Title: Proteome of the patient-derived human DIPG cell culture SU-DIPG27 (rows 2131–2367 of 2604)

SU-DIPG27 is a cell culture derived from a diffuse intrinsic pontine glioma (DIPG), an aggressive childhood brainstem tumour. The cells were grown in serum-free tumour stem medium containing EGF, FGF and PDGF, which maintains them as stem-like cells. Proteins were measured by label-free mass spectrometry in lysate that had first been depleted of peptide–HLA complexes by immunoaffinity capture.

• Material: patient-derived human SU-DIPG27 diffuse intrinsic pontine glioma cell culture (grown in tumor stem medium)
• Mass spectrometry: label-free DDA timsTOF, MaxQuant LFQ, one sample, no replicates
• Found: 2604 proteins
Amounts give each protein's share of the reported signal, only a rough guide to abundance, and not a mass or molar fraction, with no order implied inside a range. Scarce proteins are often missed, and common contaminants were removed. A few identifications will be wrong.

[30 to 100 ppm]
• ATP-binding cassette sub-family F member 2 (ABCF2)
• Abl interactor 1 (ABI1)
• Active breakpoint cluster region-related protein (ABR)
• Acyl-coenzyme A thioesterase 1 (ACOT1)
• Mitochondrial inner membrane m-AAA protease component AFG3L2 (AFG3L2)
• S-adenosylhomocysteine hydrolase-like protein 1 (AHCYL1)
• Axin interactor, dorsalization-associated protein (AIDA)
• AH receptor-interacting protein (AIP)
• Delta-1-pyrroline-5-carboxylate dehydrogenase, mitochondrial (ALDH4A1)
• Alpha-1,2-mannosyltransferase ALG9 (ALG9)
• AP-1 complex subunit mu-1 (AP1M1)
• AP-3 complex subunit beta-2 (AP3B2)
• Acylamino-acid-releasing enzyme (APEH)
• Rho GTPase-activating protein 35 (ARHGAP35)
• Rho guanine nucleotide exchange factor 1 (ARHGEF1)
• AT-rich interactive domain-containing protein 2 (ARID2)
• Atlastin-1 (ATL1)
• Atlastin-2 (ATL2)
• Serine-protein kinase ATM (ATM)
• Brevican core protein (BCAN)
• Bromodomain-containing protein 1 (BRD1)
• Cystathionine beta-synthase (CBS)
• CCAAT/enhancer-binding protein zeta (CEBPZ)
• CCR4-NOT transcription complex subunit 9 (CNOT9)
• Protein canopy homolog 3 (CNPY3)
• Collagen alpha-1(II) chain (COL2A1)
• Coatomer subunit epsilon (COPE)
• COP9 signalosome complex subunit 6 (COPS6)
• COP9 signalosome complex subunit 7a (COPS7A)
• 2-methoxy-6-polyprenyl-1,4-benzoquinol methylase, mitochondrial (COQ5)
• Copine-2 (CPNE2)
• Cleavage and polyadenylation specificity factor subunit 2 (CPSF2)
• Cysteine-rich protein 2 (CRIP2)
• Casein kinase II subunit alpha' (CSNK2A2)
• Cullin-4B (CUL4B)
• Cullin-5 (CUL5)
• Spliceosome-associated protein CWC15 homolog (CWC15)
• CYFIP-related Rac1 interactor A (CYRIA)
• DDB1- and CUL4-associated factor 7 (DCAF7)
• Putative hydrolase DDAH2 (DDAH2)
• ATP-dependent DNA helicase DDX31 (DDX31)
• Sphingolipid delta(4)-desaturase DES1 (DEGS1)
• Deoxyribose-phosphate aldolase (DERA)
• DnaJ homolog subfamily C member 10 (DNAJC10)
• D-aminoacyl-tRNA deacylase 1 (DTD1)
• Eukaryotic translation initiation factor 2A (EIF2A)
• Exosome complex component RRP41 (EXOSC4)
• Protein FAM114A2 (FAM114A2)
• Protein FMC1 homolog (FMC1)
• Fragile X messenger ribonucleoprotein 1 (FMR1)
• Polypeptide N-acetylgalactosaminyltransferase 2 (GALNT2)
• Gem-associated protein 5 (GEMIN5)
• Gamma-glutamylcyclotransferase (GGCT)
• ARF GTPase-activating protein GIT2 (GIT2)
• Glutaminase kidney isoform, mitochondrial (GLS)
• Guanine nucleotide-binding protein G(q) subunit alpha (GNAQ)
• Golgin subfamily A member 2 (GOLGA2)
• Golgi SNAP receptor complex member 2 (GOSR2)
• General transcription factor 3C polypeptide 2 (GTF3C2)
• Glycogenin-1 (GYG1)
• 5'-deoxynucleotidase HDDC2 (HDDC2)
• Protein HGH1 homolog (HGH1)
• Adenosine 5'-monophosphoramidase HINT2 (HINT2)
• 3-keto-steroid reductase/17-beta-hydroxysteroid dehydrogenase 7 (HSD17B7)
• U3 small nucleolar ribonucleoprotein protein IMP4 (IMP4)
• Integrator complex subunit 3 (INTS3)
• Probable E3 ubiquitin-protein ligase IRF2BPL (IRF2BPL)
• Kinase D-interacting substrate of 220 kDa (KIDINS220)
• Kinesin-like protein KIF22 (KIF22)
• Histone-lysine N-methyltransferase 2A (KMT2A)
• Protein ERGIC-53 (LMAN1)
• Protein LSM14 homolog A (LSM14A)
• Mediator of RNA polymerase II transcription subunit 1 (MED1)
• Mediator of RNA polymerase II transcription subunit 4 (MED4)
• Mitochondrial fission factor (MFF)
• DNA-3-methyladenine glycosylase (MPG)
• MORF4 family-associated protein 1 (MRFAP1/MRFAP1L1)
• Methylthioribose-1-phosphate isomerase (MRI1)
• Large ribosomal subunit protein mL49 (MRPL49)
• Large ribosomal subunit protein mL62 (MRPL58)
• Small ribosomal subunit protein uS17m (MRPS17)
• Small ribosomal subunit protein mS25 (MRPS25)
• Monofunctional C1-tetrahydrofolate synthase, mitochondrial (MTHFD1L)
• Myotrophin (MTPN)
• N-alpha-acetyltransferase 25, NatB auxiliary subunit (NAA25)
• N-acetyl-D-glucosamine kinase (NAGK)
• NBAS subunit of NRZ tethering complex (NBAS)
• Nck-associated protein 1 (NCKAP1)
• Nuclear factor 1 A-type (NFIA)
• Nipped-B-like protein (NIPBL)
• BOS complex subunit NOMO1 (NOMO1)
• Acyl-coenzyme A diphosphatase NUDT19 (NUDT19)
• Nuclear pore complex protein Nup160 (NUP160)
• Nucleoporin NUP188 (NUP188)
• Nucleoporin p54 (NUP54)
• Oligodendrocyte transcription factor 2 (OLIG2)
• Oxysterol-binding protein-related protein 9 (OSBPL9)
• Serine/threonine-protein kinase OSR1 (OXSR1)
• Endoplasmic reticulum protein SC65 (P3H4)
• Pannexin-1 (PANX1)
• PAX3- and PAX7-binding protein 1 (PAXBP1)
• PDZ and LIM domain protein 5 (PDLIM5)
• Lysine-specific demethylase PHF2 (PHF2)
• GPI-anchor transamidase component PIGT (PIGT)
• Phosphatidylinositol 5-phosphate 4-kinase type-2 beta (PIP4K2B)
• PITH domain-containing protein 1 (PITHD1)
• Plectin (PLEC)
• Perilipin-3 (PLIN3)
• DNA-directed RNA polymerase, mitochondrial (POLRMT)
• NADPH--cytochrome P450 reductase (POR)
• Protein phosphatase 1E (PPM1E)
• Prolyl endopeptidase (PREP)
• Proteasome assembly chaperone 1 (PSMG1)
• Protein tyrosine phosphatase type IVA 2 (PTP4A2)
• Partner of Y14 and mago (PYM1)
• Ankycorbin (RAI14)
• Ras-related protein Ral-A (RALA)
• Retinoblastoma-binding protein 5 (RBBP5)
• RNA-binding protein 26 (RBM26)
• RNA-binding protein 33 (RBM33)
• Radixin (RDX)
• DNA-binding protein REPIN1 (REPIN1)
• 2-iminobutanoate/2-iminopropanoate deaminase (RIDA)
• Regulator of microtubule dynamics protein 3 (RMDN3)
• Regulation of nuclear pre-mRNA domain-containing protein 1A (RPRD1A)
• Remodeling and spacing factor 1 (RSF1)
• Reticulon-1 (RTN1)
• SCY1-like protein 2 (SCYL2)
• Epimerase family protein SDR39U1 (SDR39U1)
• Protein transport protein Sec24B (SEC24B)
• Translocation protein SEC63 homolog (SEC63)
• Histone-lysine N-methyltransferase SETDB1 (SETDB1)
• Superkiller complex protein 3 (SKIC3)
• Superkiller complex protein 8 (SKIC8)
• Electrogenic aspartate/glutamate antiporter SLC25A12, mitochondrial (SLC25A12)
• Electrogenic aspartate/glutamate antiporter SLC25A13, mitochondrial (SLC25A13)
• Mitochondrial adenyl nucleotide antiporter SLC25A25 (SLC25A25)
• Long-chain fatty acid transport protein 2 (SLC27A2)
• SWI/SNF complex subunit SMARCC1 (SMARCC1)
• Alpha-synuclein (SNCA)
• Sorting nexin-4 (SNX4)
• Superoxide dismutase [Mn], mitochondrial (SOD2)
• Sequestosome-1 (SQSTM1)
• Serine/arginine-rich splicing factor 12 (SRSF12)
• Double-stranded RNA-binding protein Staufen homolog 1 (STAU1)
• Striatin (STRN)
• Syntaxin-18 (STX18)
• Syntaxin-binding protein 3 (STXBP3)
• Succinate--CoA ligase [GDP-forming] subunit beta, mitochondrial (SUCLG2)
• Transcription initiation factor TFIID subunit 5 (TAF5)
• TBC1 domain family member 10B (TBC1D10B)
• Triokinase/FMN cyclase (TKFC)
• Transmembrane protein 214 (TMEM214)
• Target of EGR1 protein 1 (TOE1)
• Translin (TSN)
• Thymidylate synthase (TYMS)
• UDP-N-acetylhexosamine pyrophosphorylase-like protein 1 (UAP1L1)
• NEDD8-activating enzyme E1 catalytic subunit (UBA3)
• Ubiquitin-conjugating enzyme E2 C (UBE2C)
• Ubiquitin-conjugating enzyme E2 variant 2 (UBE2V2)
• Ubiquitin-like domain-containing CTD phosphatase 1 (UBLCP1)
• Ubiquilin-1 (UBQLN1)
• E3 ubiquitin-protein ligase UBR4 (UBR4)
• Ubiquitin carboxyl-terminal hydrolase isozyme L3 (UCHL3)
• Ubiquinol-cytochrome c reductase complex assembly factor 1 (UQCC1)
• General vesicular transport factor p115 (USO1)
• Ubiquitin carboxyl-terminal hydrolase 19 (USP19)
• Protein virilizer homolog (VIRMA)
• Vacuolar protein sorting-associated protein 16 homolog (VPS16)
• Vacuolar protein sorting-associated protein 26B (VPS26B)
• WASH complex subunit 2A (WASHC2A/WASHC2C)
• Ribosome biogenesis protein WDR12 (WDR12)
• Splicing factor YJU2 (YJU2)
• Zinc finger MYND domain-containing protein 11 (ZMYND11)
• Zyxin (ZYX)

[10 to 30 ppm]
• Glycogen debranching enzyme (AGL)
• Alkyldihydroxyacetonephosphate synthase, peroxisomal (AGPS)
• Ankyrin repeat and LEM domain-containing protein 2 (ANKLE2)
• AP-2 complex subunit beta (AP2B1)
• Atlastin-3 (ATL3)
• V-type proton ATPase subunit H (ATP6V1H)
• Bromodomain-containing protein 7 (BRD7)
• Complement C4-B (C4B)
• Calcium/calmodulin-dependent protein kinase type 1D (CAMK1D)
• Cadherin-2 (CDH2)
• Procollagen galactosyltransferase 1 (COLGALT1)
• Transcriptional repressor CTCF (CTCF)
• Collagen triple helix repeat-containing protein 1 (CTHRC1)
• DDB1- and CUL4-associated factor 1 (DCAF1)
• DDRGK domain-containing protein 1 (DDRGK1)
• ATP-dependent RNA helicase DDX55 (DDX55)
• Pre-mRNA-splicing factor ATP-dependent RNA helicase DHX16 (DHX16)
• Dipeptidyl peptidase 2 (DPP7)
• Enolase-phosphatase E1 (ENOPH1)
• Epoxide hydrolase 1 (EPHX1)
• Fructosamine-3-kinase (FN3K)
• Frataxin, mitochondrial (FXN)
• Ganglioside-induced differentiation-associated protein 1 (GDAP1)
• Elongation factor G, mitochondrial (GFM1)
• Golgi integral membrane protein 4 (GOLIM4)
• Jupiter microtubule associated homolog 2 (JPT2)
• Kinesin-like protein KIF1A (KIF1A)
• Kinesin-like protein KIF3A (KIF3A)
• Cell growth-regulating nucleolar protein (LYAR)
• Microtubule-associated protein 1S (MAP1S)
• Dual specificity mitogen-activated protein kinase kinase 7 (MAP2K7)
• Large ribosomal subunit protein uL24m (MRPL24)
• Large ribosomal subunit protein mL43 (MRPL43)
• Protein NDRG3 (NDRG3)
• NPC intracellular cholesterol transporter 1 (NPC1)
• Nucleoporin Nup37 (NUP37)
• Polyhomeotic-like protein 2 (PHC2)
• PH-interacting protein (PHIP)
• Putative phospholipase B-like 2 (PLBD2)
• Protein phosphatase 1 regulatory subunit 14B (PPP1R14B)
• Guanine nucleotide-exchange factor SEC12 (PREB)
• Pumilio homolog 2 (PUM2)
• Paxillin (PXN)
• RNA-binding protein 28 (RBM28)
• REST corepressor 1 (RCOR1)
• Retinol dehydrogenase 11 (RDH11)
• SR-related and CTD-associated factor 4 (SCAF4)
• Sec1 family domain-containing protein 2 (SCFD2)
• Protein adenylyltransferase SelO, mitochondrial (SELENOO)
• Sentrin-specific protease 1 (SENP1)
• SWI/SNF-related matrix-associated actin-dependent regulator of chromatin subfamily A member 2 (SMARCA2)
• E3 ubiquitin-protein ligase CHIP (STUB1)
• SURP and G-patch domain-containing protein 1 (SUGP1)
• Transmembrane protein 106B (TMEM106B)
• E3 ubiquitin-protein ligase TRIM33 (TRIM33)
• Gamma-tubulin complex component 2 (TUBGCP2)
• Ubiquitin-conjugating enzyme E2 Z (UBE2Z)
• Ubiquitin conjugation factor E4 A (UBE4A)
• Ufm1-specific protease 2 (UFSP2)
• ATPase WRNIP1 (WRNIP1)
• Protein YIPF5 (YIPF5)
• Zinc finger MYM-type protein 3 (ZMYM3)